Cytochrome P450 4A10 (Cyp4a10) in Rattus norvegicus [P08516]

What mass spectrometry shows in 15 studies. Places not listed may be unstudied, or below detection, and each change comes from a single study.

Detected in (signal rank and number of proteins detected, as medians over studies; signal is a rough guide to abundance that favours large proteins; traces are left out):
• liver	#1200 of 3300 (11 studies, middle half 960 to 1700)
• kidney tubules	#2200 of 5900 (1 study)
• kidney	#3600 of 7600 (2 studies, 2900 to 4400)
• glomerulus	#4000 of 6200 (1 study)

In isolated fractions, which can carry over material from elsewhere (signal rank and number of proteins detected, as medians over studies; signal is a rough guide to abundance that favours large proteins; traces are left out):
• liver, microsomes	#280 of 5400 (1 study)

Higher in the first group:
• liver of adult male Sprague-Dawley rats fed a standard diet; low-dose disulfiram vs control diet: 1.5× (n=8)
• liver of adult male Sprague-Dawley rats fed a standard diet; high-dose disulfiram vs control diet: 1.5× (n=8)
• primary rat hepatocytes in culture; 2 µM tebufenpyrad (24 h) vs DMSO solvent control: 2.1× (n=3)

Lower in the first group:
• liver of adult female Wistar rats; pregnancy (day 18 of gestation) vs non-pregnant: 1.7× (n=7)

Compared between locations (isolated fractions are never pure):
• Rattus norvegicus; brain vs liver: quantified only in liver (n=3)
• Rattus norvegicus; kidney vs liver: quantified only in liver (n=3)
• Rattus norvegicus; testis vs liver: quantified only in liver (n=3)